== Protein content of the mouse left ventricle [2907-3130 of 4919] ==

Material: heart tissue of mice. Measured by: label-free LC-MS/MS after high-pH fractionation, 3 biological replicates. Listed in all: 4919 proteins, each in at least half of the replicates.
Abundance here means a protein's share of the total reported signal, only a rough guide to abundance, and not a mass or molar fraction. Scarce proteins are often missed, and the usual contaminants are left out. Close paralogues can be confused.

{"gene": "Cops7b", "name": "COP9 signalosome complex subunit 7b", "share (ppm)": 8.9, "detected in": "3/3"}
{"gene": "Ube2g1", "name": "Ubiquitin-conjugating enzyme E2 G1", "share (ppm)": 8.9, "detected in": "3/3"}
{"gene": "Col1a1", "name": "Collagen alpha-1(I) chain", "share (ppm)": 8.9, "detected in": "3/3"}
{"gene": "ENSMUSG00000054676", "name": "RIKEN cDNA 1600014C10 gene", "share (ppm)": 8.9, "detected in": "3/3"}
{"gene": "Eri3", "name": "ERI1 exoribonuclease 3", "share (ppm)": 8.9, "detected in": "3/3"}
{"gene": "Mecp2", "name": "Methyl-CpG-binding protein 2", "share (ppm)": 8.9, "detected in": "3/3"}
{"gene": "Mrpl21", "name": "Large ribosomal subunit protein bL21m", "share (ppm)": 8.9, "detected in": "3/3"}
{"gene": "Sdsl", "name": "Serine dehydratase-like", "share (ppm)": 8.9, "detected in": "3/3"}
{"gene": "Abcc9", "name": "ATP-binding cassette sub-family C member 9", "share (ppm)": 8.9, "detected in": "3/3"}
{"gene": "Armt1", "name": "Damage-control phosphatase ARMT1", "share (ppm)": 8.9, "detected in": "3/3"}
{"gene": "Nck1", "name": "SH2/SH3 adapter protein Nck1", "share (ppm)": 8.8, "detected in": "3/3"}
{"gene": "Gbp9", "name": "guanylate-binding protein 9", "share (ppm)": 8.8, "detected in": "3/3"}
{"gene": "Selenoo", "name": "Protein adenylyltransferase SelO, mitochondrial", "share (ppm)": 8.8, "detected in": "3/3"}
{"gene": "Fubp3", "name": "far upstream element (FUSE) binding protein 3", "share (ppm)": 8.8, "detected in": "3/3"}
{"gene": "Pisd", "name": "Phosphatidylserine decarboxylase proenzyme, mitochondrial", "share (ppm)": 8.8, "detected in": "3/3"}
{"gene": "Ass1", "name": "Argininosuccinate synthase", "share (ppm)": 8.8, "detected in": "3/3"}
{"gene": "Gga2", "name": "ADP-ribosylation factor-binding protein GGA2", "share (ppm)": 8.8, "detected in": "3/3"}
{"gene": "Taok1", "name": "Serine/threonine-protein kinase TAO1", "share (ppm)": 8.8, "detected in": "3/3"}
{"gene": "Scn5a", "name": "sodium channel, voltage-gated, type V, alpha", "share (ppm)": 8.7, "detected in": "3/3"}
{"gene": "Akap6", "name": "A kinase (PRKA) anchor protein 6", "share (ppm)": 8.7, "detected in": "3/3"}
{"gene": "Rftn1", "name": "Raftlin", "share (ppm)": 8.7, "detected in": "3/3"}
{"gene": "Nars2", "name": "Asparaginyl-tRNA synthetase", "share (ppm)": 8.7, "detected in": "3/3"}
{"gene": "Wdr48", "name": "WD repeat-containing protein 48", "share (ppm)": 8.7, "detected in": "3/3"}
{"gene": "ENSMUSG00000091474", "name": "RIKEN cDNA 2610021A01 gene", "share (ppm)": 8.7, "detected in": "2/3"}
{"gene": "Sik3", "name": "Serine/threonine-protein kinase SIK3", "share (ppm)": 8.7, "detected in": "3/3"}
{"gene": "Gaa", "name": "Lysosomal alpha-glucosidase", "share (ppm)": 8.7, "detected in": "3/3"}
{"gene": "Ilkap", "name": "Integrin-linked kinase-associated serine/threonine phosphatase 2C", "share (ppm)": 8.6, "detected in": "3/3"}
{"gene": "Rpa1", "name": "replication protein A1", "share (ppm)": 8.6, "detected in": "3/3"}
{"gene": "Dnajb2", "name": "DnaJ homolog subfamily B member 2", "share (ppm)": 8.6, "detected in": "3/3"}
{"gene": "Ilf2", "name": "Interleukin enhancer-binding factor 2", "share (ppm)": 8.6, "detected in": "3/3"}
{"gene": "Eps15", "name": "Epidermal growth factor receptor substrate 15", "share (ppm)": 8.6, "detected in": "3/3"}
{"gene": "Lage3", "name": "EKC/KEOPS complex subunit Lage3", "share (ppm)": 8.6, "detected in": "3/3"}
{"gene": "Fv1", "name": "Friend virus susceptibility protein 1", "share (ppm)": 8.6, "detected in": "3/3"}
{"gene": "Sdf2", "name": "Stromal cell-derived factor 2", "share (ppm)": 8.6, "detected in": "3/3"}
{"gene": "Pir", "name": "Pirin", "share (ppm)": 8.6, "detected in": "3/3"}
{"gene": "Selenop", "name": "Selenoprotein P", "share (ppm)": 8.6, "detected in": "3/3"}
{"gene": "Sqstm1", "name": "Sequestosome-1", "share (ppm)": 8.6, "detected in": "3/3"}
{"gene": "Sf3b3", "name": "Splicing factor 3B subunit 3", "share (ppm)": 8.6, "detected in": "3/3"}
{"gene": "Rhob", "name": "Rho-related GTP-binding protein RhoB", "share (ppm)": 8.6, "detected in": "3/3"}
{"gene": "Nwd2", "name": "NACHT and WD repeat domain-containing protein 2", "share (ppm)": 8.6, "detected in": "2/3"}
{"gene": "Ddx42", "name": "ATP-dependent RNA helicase DDX42", "share (ppm)": 8.5, "detected in": "3/3"}
{"gene": "Srm", "name": "Spermidine synthase", "share (ppm)": 8.5, "detected in": "3/3"}
{"gene": "Akap13", "name": "A kinase (PRKA) anchor protein 13", "share (ppm)": 8.5, "detected in": "3/3"}
{"gene": "Gtpbp6", "name": "GTP binding protein 6 (putative)", "share (ppm)": 8.5, "detected in": "3/3"}
{"gene": "Pxdn", "name": "Peroxidasin homolog", "share (ppm)": 8.5, "detected in": "3/3"}
{"gene": "Brk1", "name": "Protein BRICK1", "share (ppm)": 8.5, "detected in": "3/3"}
{"gene": "Sf3a2", "name": "splicing factor 3a, subunit 2", "share (ppm)": 8.5, "detected in": "3/3"}
{"gene": "Rufy3", "name": "Protein RUFY3", "share (ppm)": 8.5, "detected in": "3/3"}
{"gene": "Gm10273", "name": "predicted pseudogene 10273", "share (ppm)": 8.4, "detected in": "3/3"}
{"gene": "Pfkfb1", "name": "6-phosphofructo-2-kinase/fructose-2,6-bisphosphatase 1", "share (ppm)": 8.4, "detected in": "3/3"}
{"gene": "Rimoc1", "name": "RAB7A-interacting MON1-CCZ1 complex subunit 1", "share (ppm)": 8.4, "detected in": "3/3"}
{"gene": "Snrpf", "name": "Small nuclear ribonucleoprotein F", "share (ppm)": 8.4, "detected in": "3/3"}
{"gene": "Mbl2", "name": "Mannose-binding protein C", "share (ppm)": 8.4, "detected in": "3/3"}
{"gene": "Dap", "name": "Death-associated protein 1", "share (ppm)": 8.4, "detected in": "3/3"}
{"gene": "Sephs1", "name": "Selenide, water dikinase 1", "share (ppm)": 8.4, "detected in": "3/3"}
{"gene": "Cpb2", "name": "Carboxypeptidase B2", "share (ppm)": 8.4, "detected in": "3/3"}
{"gene": "Dhx29", "name": "ATP-dependent RNA helicase DHX29", "share (ppm)": 8.4, "detected in": "3/3"}
{"gene": "Pars2", "name": "prolyl-tRNA synthetase (mitochondrial)(putative)", "share (ppm)": 8.3, "detected in": "3/3"}
{"gene": "Snx9", "name": "Sorting nexin-9", "share (ppm)": 8.3, "detected in": "3/3"}
{"gene": "Ube2r2", "name": "Ubiquitin-conjugating enzyme E2 R2", "share (ppm)": 8.3, "detected in": "3/3"}
{"gene": "Smarce1", "name": "SWI/SNF-related matrix-associated actin-dependent regulator of chromatin subfamily E member 1", "share (ppm)": 8.3, "detected in": "3/3"}
{"gene": "Arhgef2", "name": "Rho guanine nucleotide exchange factor 2", "share (ppm)": 8.3, "detected in": "3/3"}
{"gene": "ENSMUSG00000025102", "name": "UPF0235 protein C15orf40 homolog", "share (ppm)": 8.3, "detected in": "3/3"}
{"gene": "Fbxo22", "name": "F-box only protein 22", "share (ppm)": 8.3, "detected in": "3/3"}
{"gene": "Mustn1", "name": "Musculoskeletal embryonic nuclear protein 1", "share (ppm)": 8.3, "detected in": "3/3"}
{"gene": "Ptcd2", "name": "Pentatricopeptide repeat-containing protein 2, mitochondrial", "share (ppm)": 8.3, "detected in": "3/3"}
{"gene": "Parp3", "name": "Protein mono-ADP-ribosyltransferase PARP3", "share (ppm)": 8.3, "detected in": "3/3"}
{"gene": "Chm", "name": "choroidermia", "share (ppm)": 8.3, "detected in": "3/3"}
{"gene": "Ap3d1", "name": "AP-3 complex subunit delta-1", "share (ppm)": 8.3, "detected in": "3/3"}
{"gene": "Rbm39", "name": "RNA-binding protein 39", "share (ppm)": 8.2, "detected in": "3/3"}
{"gene": "H6pd", "name": "hexose-6-phosphate dehydrogenase (glucose 1-dehydrogenase)", "share (ppm)": 8.2, "detected in": "3/3"}
{"gene": "Smap2", "name": "Stromal membrane-associated protein 2", "share (ppm)": 8.2, "detected in": "3/3"}
{"gene": "Arih2", "name": "E3 ubiquitin-protein ligase ARIH2", "share (ppm)": 8.2, "detected in": "3/3"}
{"gene": "Luzp1", "name": "Leucine zipper protein 1", "share (ppm)": 8.2, "detected in": "3/3"}
{"gene": "Prpf3", "name": "U4/U6 small nuclear ribonucleoprotein Prp3", "share (ppm)": 8.2, "detected in": "3/3"}
{"gene": "Slc12a4", "name": "Solute carrier family 12 member 4", "share (ppm)": 8.2, "detected in": "3/3"}
{"gene": "Lancl1", "name": "Glutathione S-transferase LANCL1", "share (ppm)": 8.2, "detected in": "3/3"}
{"gene": "Exoc1", "name": "exocyst complex component 1", "share (ppm)": 8.2, "detected in": "3/3"}
{"gene": "Tcof1", "name": "Treacle protein", "share (ppm)": 8.1, "detected in": "3/3"}
{"gene": "Srp19", "name": "signal recognition particle 19", "share (ppm)": 8.1, "detected in": "3/3"}
{"gene": "Scoc", "name": "Short coiled-coil protein", "share (ppm)": 8.1, "detected in": "3/3"}
{"gene": "Ate1", "name": "Arginyl-tRNA--protein transferase 1", "share (ppm)": 8.1, "detected in": "3/3"}
{"gene": "Mettl7a1", "name": "methyltransferase like 7A1", "share (ppm)": 8.1, "detected in": "3/3"}
{"gene": "Sec24b", "name": "Sec24 related gene family, member B (S. cerevisiae)", "share (ppm)": 8.1, "detected in": "3/3"}
{"gene": "Commd1", "name": "COMM domain-containing protein 1", "share (ppm)": 8.1, "detected in": "3/3"}
{"gene": "Nrbp1", "name": "Nuclear receptor-binding protein", "share (ppm)": 8.1, "detected in": "3/3"}
{"gene": "Mpv17", "name": "Mitochondrial inner membrane protein Mpv17", "share (ppm)": 8.1, "detected in": "3/3"}
{"gene": "Cbr3", "name": "Carbonyl reductase [NADPH] 3", "share (ppm)": 8.1, "detected in": "3/3"}
{"gene": "Prmt1", "name": "Protein arginine N-methyltransferase 1", "share (ppm)": 8, "detected in": "3/3"}
{"gene": "Hmgcs2", "name": "Hydroxymethylglutaryl-CoA synthase, mitochondrial", "share (ppm)": 8, "detected in": "3/3"}
{"gene": "Chmp6", "name": "Charged multivesicular body protein 6", "share (ppm)": 8, "detected in": "3/3"}
{"gene": "Tapbp", "name": "TAP binding protein", "share (ppm)": 8, "detected in": "3/3"}
{"gene": "Magoh", "name": "Protein mago nashi homolog", "share (ppm)": 8, "detected in": "3/3"}
{"gene": "Rnase4", "name": "ribonuclease, RNase A family 4", "share (ppm)": 8, "detected in": "3/3"}
{"gene": "Lyz2", "name": "Lysozyme C-2", "share (ppm)": 8, "detected in": "3/3"}
{"gene": "Col15a1", "name": "Collagen alpha-1(XV) chain", "share (ppm)": 8, "detected in": "3/3"}
{"gene": "Add2", "name": "Beta-adducin", "share (ppm)": 8, "detected in": "3/3"}
{"gene": "Lxn", "name": "Latexin", "share (ppm)": 8, "detected in": "3/3"}
{"gene": "Cnpy4", "name": "Protein canopy homolog 4", "share (ppm)": 8, "detected in": "3/3"}
{"gene": "Trio", "name": "Triple functional domain protein", "share (ppm)": 8, "detected in": "3/3"}
{"gene": "Efl1", "name": "Elongation factor-like GTPase 1", "share (ppm)": 7.9, "detected in": "3/3"}
{"gene": "Ilvbl", "name": "2-hydroxyacyl-CoA lyase 2", "share (ppm)": 7.9, "detected in": "3/3"}
{"gene": "Fastkd2", "name": "FAST kinase domain-containing protein 2, mitochondrial", "share (ppm)": 7.9, "detected in": "3/3"}
{"gene": "Pdp2", "name": "[Pyruvate dehydrogenase [acetyl-transferring]]-phosphatase 2, mitochondrial", "share (ppm)": 7.9, "detected in": "3/3"}
{"gene": "Gopc", "name": "golgi associated PDZ and coiled-coil motif containing", "share (ppm)": 7.9, "detected in": "3/3"}
{"gene": "Sart3", "name": "Spliceosome associated factor 3, U4/U6 recycling protein", "share (ppm)": 7.9, "detected in": "3/3"}
{"gene": "Atg16l1", "name": "Autophagy-related protein 16-1", "share (ppm)": 7.9, "detected in": "3/3"}
{"gene": "Pglyrp2", "name": "N-acetylmuramoyl-L-alanine amidase", "share (ppm)": 7.9, "detected in": "3/3"}
{"gene": "Trim47", "name": "E3 ubiquitin-protein ligase TRIM47", "share (ppm)": 7.9, "detected in": "3/3"}
{"gene": "Alox12", "name": "Polyunsaturated fatty acid lipoxygenase ALOX12", "share (ppm)": 7.9, "detected in": "3/3"}
{"gene": "Ubap2", "name": "Ubiquitin-associated protein 2", "share (ppm)": 7.9, "detected in": "3/3"}
{"gene": "Rbm8a", "name": "RNA-binding protein 8A", "share (ppm)": 7.9, "detected in": "3/3"}
{"gene": "Hdac1", "name": "Histone deacetylase 1", "share (ppm)": 7.8, "detected in": "3/3"}
{"gene": "Skic8", "name": "Superkiller complex protein 8", "share (ppm)": 7.8, "detected in": "3/3"}
{"gene": "Psmb8", "name": "Proteasome subunit beta type-8", "share (ppm)": 7.8, "detected in": "3/3"}
{"gene": "Cacna1c", "name": "calcium channel, voltage-dependent, L type, alpha 1C subunit", "share (ppm)": 7.8, "detected in": "3/3"}
{"gene": "Serpina10", "name": "Protein Z-dependent protease inhibitor", "share (ppm)": 7.8, "detected in": "3/3"}
{"gene": "Pkn2", "name": "Serine/threonine-protein kinase N2", "share (ppm)": 7.8, "detected in": "3/3"}
{"gene": "Lsm14a", "name": "Protein LSM14 homolog A", "share (ppm)": 7.8, "detected in": "3/3"}
{"gene": "Nos3", "name": "Nitric oxide synthase 3", "share (ppm)": 7.8, "detected in": "3/3"}
{"gene": "Vcan", "name": "versican", "share (ppm)": 7.8, "detected in": "3/3"}
{"gene": "Trip12", "name": "E3 ubiquitin-protein ligase TRIP12", "share (ppm)": 7.8, "detected in": "3/3"}
{"gene": "Dab2ip", "name": "Disabled homolog 2-interacting protein", "share (ppm)": 7.8, "detected in": "3/3"}
{"gene": "Aox1", "name": "aldehyde oxidase 1", "share (ppm)": 7.8, "detected in": "3/3"}
{"gene": "Macf1", "name": "microtubule-actin crosslinking factor 1", "share (ppm)": 7.8, "detected in": "3/3"}
{"gene": "Stau1", "name": "staufen (RNA binding protein) homolog 1 (Drosophila)", "share (ppm)": 7.7, "detected in": "3/3"}
{"gene": "Higd1a", "name": "HIG1 domain family member 1A, mitochondrial", "share (ppm)": 7.7, "detected in": "3/3"}
{"gene": "Snrpc", "name": "U1 small nuclear ribonucleoprotein C", "share (ppm)": 7.7, "detected in": "3/3"}
{"gene": "Sec62", "name": "Translocation protein SEC62", "share (ppm)": 7.7, "detected in": "3/3"}
{"gene": "Arhgap17", "name": "Rho GTPase-activating protein 17", "share (ppm)": 7.7, "detected in": "3/3"}
{"gene": "Ptgis", "name": "Prostacyclin synthase", "share (ppm)": 7.7, "detected in": "3/3"}
{"gene": "Cnot1", "name": "CCR4-NOT transcription complex subunit 1", "share (ppm)": 7.7, "detected in": "3/3"}
{"gene": "Uba5", "name": "Ubiquitin-like modifier-activating enzyme 5", "share (ppm)": 7.7, "detected in": "3/3"}
{"gene": "Gab1", "name": "GRB2-associated-binding protein 1", "share (ppm)": 7.7, "detected in": "3/3"}
{"gene": "Hspbp1", "name": "Hsp70-binding protein 1", "share (ppm)": 7.7, "detected in": "3/3"}
{"gene": "Ciao3", "name": "Cytosolic iron-sulfur assembly component 3", "share (ppm)": 7.7, "detected in": "3/3"}
{"gene": "Slc3a2", "name": "Amino acid transporter heavy chain SLC3A2", "share (ppm)": 7.7, "detected in": "3/3"}
{"gene": "Fchsd2", "name": "F-BAR and double SH3 domains protein 2", "share (ppm)": 7.7, "detected in": "2/3"}
{"gene": "Lrrc40", "name": "leucine rich repeat containing 40", "share (ppm)": 7.7, "detected in": "3/3"}
{"gene": "Spcs2", "name": "Signal peptidase complex subunit 2", "share (ppm)": 7.6, "detected in": "3/3"}
{"gene": "Fbxo6", "name": "F-box only protein 6", "share (ppm)": 7.6, "detected in": "3/3"}
{"gene": "Tprg1l", "name": "Tumor protein p63-regulated gene 1-like protein", "share (ppm)": 7.6, "detected in": "3/3"}
{"gene": "Marchf5", "name": "E3 ubiquitin-protein ligase MARCHF5", "share (ppm)": 7.6, "detected in": "3/3"}
{"gene": "Phex", "name": "Phosphate-regulating neutral endopeptidase PHEX", "share (ppm)": 7.6, "detected in": "3/3"}
{"gene": "Mcrip2", "name": "MAPK regulated corepressor interacting protein 2", "share (ppm)": 7.6, "detected in": "3/3"}
{"gene": "Zfyve16", "name": "Zinc finger FYVE domain-containing protein 16", "share (ppm)": 7.6, "detected in": "3/3"}
{"gene": "Atp13a1", "name": "Endoplasmic reticulum transmembrane helix translocase", "share (ppm)": 7.6, "detected in": "3/3"}
{"gene": "Papss2", "name": "Bifunctional 3'-phosphoadenosine 5'-phosphosulfate synthase 2", "share (ppm)": 7.6, "detected in": "3/3"}
{"gene": "Nt5c", "name": "5'(3')-deoxyribonucleotidase, cytosolic type", "share (ppm)": 7.6, "detected in": "3/3"}
{"gene": "Kif1b", "name": "Kinesin-like protein KIF1B", "share (ppm)": 7.6, "detected in": "3/3"}
{"gene": "Prrc2a", "name": "Protein PRRC2A", "share (ppm)": 7.5, "detected in": "3/3"}
{"gene": "Colgalt1", "name": "Procollagen galactosyltransferase 1", "share (ppm)": 7.5, "detected in": "3/3"}
{"gene": "Gpc4", "name": "Glypican-4", "share (ppm)": 7.5, "detected in": "3/3"}
{"gene": "Nfix", "name": "nuclear factor I/X", "share (ppm)": 7.5, "detected in": "3/3"}
{"gene": "Parl", "name": "Presenilin-associated rhomboid-like protein, mitochondrial", "share (ppm)": 7.5, "detected in": "2/3"}
{"gene": "Rbsn", "name": "Rabenosyn-5", "share (ppm)": 7.5, "detected in": "3/3"}
{"gene": "Ppfibp1", "name": "Liprin-beta-1", "share (ppm)": 7.5, "detected in": "3/3"}
{"gene": "Lamtor2", "name": "Ragulator complex protein LAMTOR2", "share (ppm)": 7.5, "detected in": "3/3"}
{"gene": "Prpsap1", "name": "phosphoribosyl pyrophosphate synthetase-associated protein 1", "share (ppm)": 7.5, "detected in": "3/3"}
{"gene": "Pef1", "name": "Peflin", "share (ppm)": 7.5, "detected in": "3/3"}
{"gene": "Mtor", "name": "Serine/threonine-protein kinase mTOR", "share (ppm)": 7.5, "detected in": "3/3"}
{"gene": "Lsm7", "name": "U6 snRNA-associated Sm-like protein LSm7", "share (ppm)": 7.5, "detected in": "3/3"}
{"gene": "Gosr1", "name": "Golgi SNAP receptor complex member 1", "share (ppm)": 7.5, "detected in": "3/3"}
{"gene": "Chid1", "name": "chitinase domain containing 1", "share (ppm)": 7.5, "detected in": "3/3"}
{"gene": "Cdc5l", "name": "Cell division cycle 5-like protein", "share (ppm)": 7.4, "detected in": "3/3"}
{"gene": "Kif16b", "name": "Kinesin-like protein KIF16B", "share (ppm)": 7.4, "detected in": "3/3"}
{"gene": "Tmem263", "name": "Transmembrane protein 263", "share (ppm)": 7.4, "detected in": "3/3"}
{"gene": "Abi1", "name": "Abl interactor 1", "share (ppm)": 7.4, "detected in": "3/3"}
{"gene": "Them6", "name": "Protein THEM6", "share (ppm)": 7.4, "detected in": "3/3"}
{"gene": "Zmpste24", "name": "CAAX prenyl protease 1 homolog", "share (ppm)": 7.4, "detected in": "3/3"}
{"gene": "Pgrmc2", "name": "Membrane-associated progesterone receptor component 2", "share (ppm)": 7.4, "detected in": "3/3"}
{"gene": "Spag7", "name": "Sperm-associated antigen 7", "share (ppm)": 7.4, "detected in": "3/3"}
{"gene": "Ppm1k", "name": "Protein phosphatase Mn(2+)-dependent 1K", "share (ppm)": 7.4, "detected in": "3/3"}
{"gene": "Enpep", "name": "Glutamyl aminopeptidase", "share (ppm)": 7.4, "detected in": "3/3"}
{"gene": "Mmrn1", "name": "multimerin 1", "share (ppm)": 7.4, "detected in": "3/3"}
{"gene": "Eefsec", "name": "Selenocysteine-specific elongation factor", "share (ppm)": 7.4, "detected in": "3/3"}
{"gene": "Stk38l", "name": "Serine/threonine-protein kinase 38-like", "share (ppm)": 7.3, "detected in": "3/3"}
{"gene": "Ahsa2", "name": "Activator of 90 kDa heat shock protein ATPase homolog 2", "share (ppm)": 7.3, "detected in": "3/3"}
{"gene": "Znf207", "name": "BUB3-interacting and GLEBS motif-containing protein ZNF207", "share (ppm)": 7.3, "detected in": "3/3"}
{"gene": "Stard10", "name": "START domain-containing protein 10", "share (ppm)": 7.3, "detected in": "3/3"}
{"gene": "Dnajc5", "name": "DnaJ homolog subfamily C member 5", "share (ppm)": 7.3, "detected in": "3/3"}
{"gene": "Hdgfl2", "name": "Hepatoma-derived growth factor-related protein 2", "share (ppm)": 7.3, "detected in": "3/3"}
{"gene": "Epn2", "name": "Epsin-2", "share (ppm)": 7.3, "detected in": "3/3"}
{"gene": "Atg3", "name": "Ubiquitin-like-conjugating enzyme ATG3", "share (ppm)": 7.3, "detected in": "3/3"}
{"gene": "Oxr1", "name": "Oxidation resistance protein 1", "share (ppm)": 7.3, "detected in": "3/3"}
{"gene": "Dlg5", "name": "Disks large homolog 5", "share (ppm)": 7.3, "detected in": "2/3"}
{"gene": "Pip4k2c", "name": "Phosphatidylinositol 5-phosphate 4-kinase type-2 gamma", "share (ppm)": 7.2, "detected in": "3/3"}
{"gene": "Nudt21", "name": "Cleavage and polyadenylation specificity factor subunit 5", "share (ppm)": 7.2, "detected in": "3/3"}
{"gene": "Msrb1", "name": "Methionine-R-sulfoxide reductase B1", "share (ppm)": 7.2, "detected in": "2/3"}
{"gene": "Cog5", "name": "Conserved oligomeric Golgi complex subunit 5", "share (ppm)": 7.2, "detected in": "3/3"}
{"gene": "Arfgef2", "name": "Brefeldin A-inhibited guanine nucleotide-exchange protein 2", "share (ppm)": 7.2, "detected in": "3/3"}
{"gene": "Nup62", "name": "Nuclear pore glycoprotein p62", "share (ppm)": 7.2, "detected in": "3/3"}
{"gene": "Cryl1", "name": "Lambda-crystallin homolog", "share (ppm)": 7.2, "detected in": "3/3"}
{"gene": "Mgst3", "name": "Glutathione S-transferase 3, mitochondrial", "share (ppm)": 7.2, "detected in": "3/3"}
{"gene": "Clcc1", "name": "chloride channel CLIC-like 1", "share (ppm)": 7.2, "detected in": "3/3"}
{"gene": "Mapk12", "name": "Mitogen-activated protein kinase 12", "share (ppm)": 7.2, "detected in": "3/3"}
{"gene": "Fbl", "name": "rRNA 2'-O-methyltransferase fibrillarin", "share (ppm)": 7.2, "detected in": "3/3"}
{"gene": "Ubr2", "name": "E3 ubiquitin-protein ligase UBR2", "share (ppm)": 7.2, "detected in": "3/3"}
{"gene": "Phf5a", "name": "PHD finger-like domain-containing protein 5A", "share (ppm)": 7.2, "detected in": "3/3"}
{"gene": "Asl", "name": "Argininosuccinate lyase", "share (ppm)": 7.2, "detected in": "3/3"}
{"gene": "Nudt6", "name": "nudix (nucleoside diphosphate linked moiety X)-type motif 6", "share (ppm)": 7.2, "detected in": "3/3"}
{"gene": "Dhrs7b", "name": "Dehydrogenase/reductase SDR family member 7B", "share (ppm)": 7.2, "detected in": "3/3"}
{"gene": "Tmem11", "name": "Transmembrane protein 11, mitochondrial", "share (ppm)": 7.1, "detected in": "3/3"}
{"gene": "Dpy30", "name": "Protein dpy-30 homolog", "share (ppm)": 7.1, "detected in": "3/3"}
{"gene": "Mief2", "name": "Mitochondrial dynamics protein MID49", "share (ppm)": 7.1, "detected in": "3/3"}
{"gene": "Top1", "name": "DNA topoisomerase 1", "share (ppm)": 7.1, "detected in": "3/3"}
{"gene": "Mup20", "name": "Major urinary protein 20", "share (ppm)": 7.1, "detected in": "3/3"}
{"gene": "Sdf2l1", "name": "Stromal cell-derived factor 2-like protein 1", "share (ppm)": 7.1, "detected in": "2/3"}
{"gene": "Eloa", "name": "Elongin-A", "share (ppm)": 7.1, "detected in": "3/3"}
{"gene": "Plekho2", "name": "Pleckstrin homology domain-containing family O member 2", "share (ppm)": 7.1, "detected in": "3/3"}
{"gene": "Csk", "name": "Tyrosine-protein kinase CSK", "share (ppm)": 7.1, "detected in": "3/3"}
{"gene": "Cd5l", "name": "CD5 antigen-like", "share (ppm)": 7.1, "detected in": "3/3"}
{"gene": "Psmd10", "name": "26S proteasome non-ATPase regulatory subunit 10", "share (ppm)": 7.1, "detected in": "3/3"}
{"gene": "Rchy1", "name": "RING finger and CHY zinc finger domain-containing protein 1", "share (ppm)": 7.1, "detected in": "3/3"}
{"gene": "Ankrd28", "name": "Serine/threonine-protein phosphatase 6 regulatory ankyrin repeat subunit A", "share (ppm)": 7.1, "detected in": "3/3"}
{"gene": "Mup10", "name": "major urinary protein 10", "share (ppm)": 7, "detected in": "3/3"}
{"gene": "Srsf11", "name": "serine/arginine-rich splicing factor 11", "share (ppm)": 7, "detected in": "3/3"}
{"gene": "Smtnl2", "name": "Smoothelin-like protein 2", "share (ppm)": 7, "detected in": "3/3"}
{"gene": "Bclaf1", "name": "Bcl-2-associated transcription factor 1", "share (ppm)": 7, "detected in": "3/3"}
{"gene": "Rwdd1", "name": "RWD domain-containing protein 1", "share (ppm)": 7, "detected in": "3/3"}
{"gene": "Lsp1", "name": "Lymphocyte-specific protein 1", "share (ppm)": 7, "detected in": "3/3"}
{"gene": "Tgs1", "name": "Trimethylguanosine synthase", "share (ppm)": 7, "detected in": "2/3"}
{"gene": "Raly", "name": "RNA-binding protein Raly", "share (ppm)": 7, "detected in": "3/3"}
{"gene": "Ttc19", "name": "Tetratricopeptide repeat protein 19, mitochondrial", "share (ppm)": 7, "detected in": "3/3"}